gln1-3 – Glutamine synthetase in Zea mays

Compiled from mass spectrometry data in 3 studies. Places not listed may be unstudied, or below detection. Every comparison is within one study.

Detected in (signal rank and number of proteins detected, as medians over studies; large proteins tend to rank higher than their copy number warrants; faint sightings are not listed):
root (Zea mays with Herbaspirillum seropedicae); no. 71 of 1000 (1 study)
callus; no. 250 of 1400 (1 study)
leaf; no. 390 of 1500 (1 study)

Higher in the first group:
callus induced from immature embryo (one month) vs immature embryo, in callus induced in culture from immature zygotic embryos of maize Tuxpeño VS-535 vs immature zygotic embryos of maize Tuxpeño VS-535: quantified only in Callus from immature (n=3)
callus induced from mature embryo (one month) vs mature embryo, in callus induced in culture from mature zygotic embryos of maize Tuxpeño VS-535 vs mature zygotic embryos of maize Tuxpeño VS-535: quantified only in Callus from mature (n=3)

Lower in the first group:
PEG osmotic stress vs control in tolerant line, in leaves of popcorn maize seedlings of the osmotic-tolerant inbred line 1824-2: 4.8× (n=3)
PEG osmotic stress vs control in sensitive line, in leaves of popcorn maize seedlings of the osmotic-sensitive inbred line 1877-3: 2.1× (n=3)